# Proteins in vascular sap from young leaves of lemon and sweet orange (1 to 202 of 2631)

Sap enriched in phloem contents was spun out of the midribs and petioles of young leaves of 'Eureka' lemon (Citrus × limon) and 'Valencia' sweet orange (Citrus × sinensis). The plants were either infested with nymphs of the African citrus psyllid Trioza erytreae, a phloem-feeding insect that carries the bacterium behind citrus greening (Huanglongbing), or left uninfested. Centrifugal extraction also carries over some apoplastic fluid and the contents of parenchyma and mesophyll cells, so this is an enriched sap rather than pure sieve-tube exudate. Proteins from both species were identified against a sweet orange sequence database.

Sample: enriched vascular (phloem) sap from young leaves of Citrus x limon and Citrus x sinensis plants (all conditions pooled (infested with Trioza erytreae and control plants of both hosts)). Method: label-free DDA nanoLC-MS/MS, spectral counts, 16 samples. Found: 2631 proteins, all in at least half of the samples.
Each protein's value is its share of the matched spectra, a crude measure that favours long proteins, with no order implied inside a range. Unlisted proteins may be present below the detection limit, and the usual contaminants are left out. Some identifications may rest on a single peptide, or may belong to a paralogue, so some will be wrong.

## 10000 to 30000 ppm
CISIN_1g024380mg Lectin_legB domain-containing protein

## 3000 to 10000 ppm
CISIN_1g000428mg Clathrin heavy chain
CISIN_1g000645mg Tripeptidyl-peptidase 2
CISIN_1g001917mg Aconitate hydratase
CISIN_1g0022562mg Uncharacterized protein
CISIN_1g003056mg Uncharacterized protein
CISIN_1g003095mg Beta-galactosidase
CISIN_1g003165mg Tr-type G domain-containing protein
CISIN_1g003661mg Sucrose synthase
CISIN_1g003819mg 5-methyltetrahydropteroyltriglutamate--homocysteine S-methyltransferase
CISIN_1g003980mg Fn3_like domain-containing protein
CISIN_1g004509mg TRANSKETOLASE_1 domain-containing protein
CISIN_1g006381mg Heat shock protein 70
CISIN_1g007703mg Malic enzyme
CISIN_1g008774mg phosphoglycerate mutase (2,3-diphosphoglycerate-independent)
CISIN_1g009149mg Uncharacterized protein
CISIN_1g011464mg Adenosylhomocysteinase
CISIN_1g011600mg Peptidase A1 domain-containing protein
CISIN_1g012545mg Pyr_redox_2 domain-containing protein
CISIN_1g013062mg Tubulin alpha chain
CISIN_1g013734mg Pectin acetylesterase
CISIN_1g014537mg Peptidase A1 domain-containing protein
CISIN_1g015873mg S-adenosylmethionine synthase
CISIN_1g018326mg Fructose-bisphosphate aldolase
CISIN_1g019402mg PfkB domain-containing protein
CISIN_1g019445mg Glyceraldehyde-3-phosphate dehydrogenase
CISIN_1g022933mg Xyloglucan endotransglucosylase/hydrolase
CISIN_1g024615mg PEROXIDASE_4 domain-containing protein
CISIN_1g030245mg Peptidyl-prolyl cis-trans isomerase
CISIN_1g035767mg FAS1 domain-containing protein
CISIN_1g039412mg Peptidase A1 domain-containing protein
CISIN_1g040813mg Phosphoglycerate kinase
CISIN_1g043137mg phosphopyruvate hydratase
CISIN_1g043511mg Glyco_hydro_18 domain-containing protein
CISIN_1g044386mg Catalase
CISIN_1g048388mg apyrase
hsp90 Hsp90

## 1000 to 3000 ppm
CAD Cinnamyl alcohol dehydrogenase
CISIN_1g0004612mg Glutamine amidotransferase type-2 domain-containing protein
CISIN_1g000572mg Glutamine amidotransferase type-1 domain-containing protein
CISIN_1g000933mg Coatomer subunit alpha
CISIN_1g001074mg UBA_e1_C domain-containing protein
CISIN_1g001531mg Glycine cleavage system P protein
CISIN_1g001725mg Ribonuclease
CISIN_1g001813mg Alpha-mannosidase
CISIN_1g0018792mg Alpha-1,4 glucan phosphorylase
CISIN_1g002006mg HP domain-containing protein
CISIN_1g0020361mg Alpha-mannosidase
CISIN_1g002089mg phosphoenolpyruvate carboxylase
CISIN_1g0024491mg Uncharacterized protein
CISIN_1g002568mg alpha-glucosidase
CISIN_1g002610mg Aconitate hydratase
CISIN_1g002775mg Aminopeptidase
CISIN_1g002978mg Alpha-L-arabinofuranosidase B arabinose-binding domain-containing protein
CISIN_1g003076mg Beta-galactosidase
CISIN_1g003458mg HATPase_c domain-containing protein
CISIN_1g003492mg Sucrose synthase
CISIN_1g003550mg glycerophosphodiester phosphodiesterase
CISIN_1g003620mg Cell division cycle protein 48
CISIN_1g004054mg Fn3_like domain-containing protein
CISIN_1g004113mg Subtilisin-like protease
CISIN_1g004301mg Subtilisin-like protease
CISIN_1g004368mg Prolyl endopeptidase
CISIN_1g004456mg Peptidase_S9 domain-containing protein
CISIN_1g004525mg Beta-galactosidase
CISIN_1g004579mg Phospholipase D
CISIN_1g004726mg Uncharacterized protein
CISIN_1g004756mg Peptidase_S9 domain-containing protein
CISIN_1g004971mg Dipeptidylpeptidase IV N-terminal domain-containing protein
CISIN_1g005099mg Uncharacterized protein
CISIN_1g005941mg UDP-glucose 4,6-dehydratase
CISIN_1g0059551mg Uncharacterized protein
CISIN_1g006359mg Xaa-Pro aminopeptidase
CISIN_1g006673mg Formate--tetrahydrofolate ligase
CISIN_1g006872mg beta-glucosidase
CISIN_1g007112mg Malic enzyme
CISIN_1g007313mg RuBisCO large subunit-binding protein subunit beta, chloroplastic
CISIN_1g007327mg Ligase_CoA domain-containing protein
CISIN_1g0075121mg D-3-phosphoglycerate dehydrogenase
CISIN_1g007602mg CRAL-TRIO domain-containing protein
CISIN_1g007610mg Beta-hexosaminidase
CISIN_1g007735mg Monocopper oxidase-like protein SKU5
CISIN_1g007850mg Protein disulfide-isomerase
CISIN_1g007947mg CYTOSOL_AP domain-containing protein
CISIN_1g007951mg Ketol-acid reductoisomerase, chloroplastic
CISIN_1g007985mg RuBisCO large subunit-binding protein subunit alpha
CISIN_1g008038mg L-ascorbate oxidase
CISIN_1g008113mg Peptidylprolyl isomerase
CISIN_1g008423mg Methylenetetrahydrofolate reductase
CISIN_1g008808mg AA_TRNA_LIGASE_II domain-containing protein
CISIN_1g0092461mg Heat shock protein 70
CISIN_1g009418mg Pectinesterase
CISIN_1g009475mg Cellulase domain-containing protein
CISIN_1g010070mg 3-phosphoshikimate 1-carboxyvinyltransferase
CISIN_1g010520mg Aldedh domain-containing protein
CISIN_1g010573mg Dihydrolipoyl dehydrogenase
CISIN_1g0108041mg Protein disulfide-isomerase
CISIN_1g010897mg Glutamate decarboxylase
CISIN_1g0110571mg Glutamate decarboxylase
CISIN_1g011641mg UDP-glucose 6-dehydrogenase
CISIN_1g011856mg glutamate-1-semialdehyde 2,1-aminomutase
CISIN_1g011942mg Phosphoglycerate kinase
CISIN_1g012095mg Aminotran_1_2 domain-containing protein
CISIN_1g0121041mg SHMT domain-containing protein
CISIN_1g0121042mg SHMT domain-containing protein
CISIN_1g012172mg UTP--glucose-1-phosphate uridylyltransferase
CISIN_1g012238mg Aspartate aminotransferase
CISIN_1g012383mg ATPase_AAA_core domain-containing protein
CISIN_1g012506mg acetyl-CoA C-acyltransferase
CISIN_1g012940mg Glyceraldehyde-3-phosphate dehydrogenase
CISIN_1g012982mg Carboxypeptidase
CISIN_1g013084mg RCC1-like domain-containing protein
CISIN_1g013154mg Tubulin beta chain
CISIN_1g0132372mg Elongation factor 1-alpha
CISIN_1g013466mg Malate dehydrogenase [NADP], chloroplastic
CISIN_1g013478mg Glutamine synthetase
CISIN_1g013492mg Glyceraldehyde-3-phosphate dehydrogenase
CISIN_1g013527mg BAHD acyltransferase DCR
CISIN_1g013841mg FAS1 domain-containing protein
CISIN_1g014447mg Alpha-amylase
CISIN_1g014679mg Peptidase A1 domain-containing protein
CISIN_1g015012mg Isocitrate dehydrogenase
CISIN_1g015356mg FAS1 domain-containing protein
CISIN_1g015435mg Aspartate aminotransferase
CISIN_1g015794mg Pectinesterase
CISIN_1g015888mg Fructose-bisphosphate aldolase
CISIN_1g016467mg 60S ribosomal protein L3
CISIN_1g016659mg Lipase_GDSL domain-containing protein
CISIN_1g016978mg S-(hydroxymethyl)glutathione dehydrogenase
CISIN_1g017081mg Actin
CISIN_1g017124mg Actin
CISIN_1g017181mg Lipase_GDSL domain-containing protein
CISIN_1g017216mg Epimerase domain-containing protein
CISIN_1g017578mg LRRNT_2 domain-containing protein
CISIN_1g017636mg DUF642 domain-containing protein
CISIN_1g017684mg Lipase_GDSL domain-containing protein
CISIN_1g017767mg DUF642 domain-containing protein
CISIN_1g017777mg Caffeic acid O-methyltransferase
CISIN_1g018173mg Pectinesterase
CISIN_1g018246mg PKS_ER domain-containing protein
CISIN_1g018314mg Malate dehydrogenase
CISIN_1g018391mg Glutamine synthetase
CISIN_1g018811mg Peroxidase
CISIN_1g018871mg Peroxidase
CISIN_1g018873mg Peroxidase
CISIN_1g018955mg glucan endo-1,3-beta-D-glucosidase
CISIN_1g019629mg Peroxidase
CISIN_1g019870mg 33 kDa subunit of oxygen evolving system of photosystem II
CISIN_1g020022mg Malate dehydrogenase
CISIN_1g021511mg Glyco_hydro_18 domain-containing protein
CISIN_1g0217372mg NmrA domain-containing protein
CISIN_1g021826mg Phosphate-induced protein 1
CISIN_1g022390mg FBPase domain-containing protein
CISIN_1g022816mg MBD domain-containing protein
CISIN_1g0228181mg Lactoylglutathione lyase
CISIN_1g023352mg Acid phosphatase
CISIN_1g024250mg Meth_synt_2 domain-containing protein
CISIN_1g024565mg Gp_dh_N domain-containing protein
CISIN_1g024783mg Granulins domain-containing protein
CISIN_1g024818mg Peptidyl-prolyl cis-trans isomerase
CISIN_1g024925mg Triosephosphate isomerase
CISIN_1g025092mg PsbP domain-containing protein
CISIN_1g025540mg Triosephosphate isomerase, cytosolic
CISIN_1g025971mg Epimerase domain-containing protein
CISIN_1g0261831mg Peroxidase
CISIN_1g026437mg DOMON domain-containing protein
CISIN_1g026588mg KH type-2 domain-containing protein
CISIN_1g026627mg Proteasome subunit alpha type
CISIN_1g026834mg Uncharacterized protein
CISIN_1g027629mg Alpha-D-phosphohexomutase alpha/beta/alpha domain-containing protein
CISIN_1g027907mg Dehydroascorbate reductase
CISIN_1g031364mg Bet_v_1 domain-containing protein
CISIN_1g031613mg Ubiquitin-like domain-containing protein
CISIN_1g031851mg Nucleoside diphosphate kinase
CISIN_1g032197mg Glyco_hydro_19_cat domain-containing protein
CISIN_1g036220mg FAD-binding PCMH-type domain-containing protein
CISIN_1g0366032mg Peptidase M1 alanyl aminopeptidase C-terminal domain-containing protein
CISIN_1g036908mg Gp_dh_C domain-containing protein
CISIN_1g036921mg Pyruvate kinase
CISIN_1g037845mg Actin
CISIN_1g039121mg folate gamma-glutamyl hydrolase
CISIN_1g039862mg Triosephosphate isomerase
CISIN_1g039882mg leucine--tRNA ligase
CISIN_1g041151mg Aminotran_1_2 domain-containing protein
CISIN_1g042564mg Glutathione reductase
CISIN_1g043104mg FAD-binding PCMH-type domain-containing protein
CISIN_1g044559mg pyruvate decarboxylase
CISIN_1g044642mg 40S ribosomal protein S8
CISIN_1g045236mg Subtilisin-like protease
CISIN_1g0453962mg Calreticulin
CISIN_1g045943mg NmrA domain-containing protein
CISIN_1g045994mg Peptidase_M3 domain-containing protein
CISIN_1g046205mg phosphoglucomutase (alpha-D-glucose-1,6-bisphosphate-dependent)
CISIN_1g0476211mg Glyco_hydro_3 domain-containing protein
CISIN_1g0476212mg Glyco_hydro_3_C domain-containing protein
CISIN_1g0477131mg alcohol dehydrogenase
CISIN_1g047849mg Uncharacterized protein
CISIN_1g048118mg WD_REPEATS_REGION domain-containing protein
CISIN_1g048274mg Phosphoribulokinase
CISIN_1g048464mg Bulb-type lectin domain-containing protein
PFP-ALPHA Pyrophosphate--fructose 6-phosphate 1-phosphotransferase subunit alpha
PFP-BETA Pyrophosphate--fructose 6-phosphate 1-phosphotransferase subunit beta

Sucrose synthase, a classic enzyme of the phloem companion cells, ranks near the top, alongside a legume-type lectin and several aspartic (A1) peptidases. Many cell-wall proteins rank highly as well, including the remodelling enzymes beta-galactosidase, pectin acetylesterase and xyloglucan endotransglucosylase/hydrolase, and FAS1-domain (fasciclin-like) proteins, which fits the apoplastic fluid carried into the extract. Glycolytic enzymes, chaperones, clathrin, tubulin and actin point to some content from broken cells.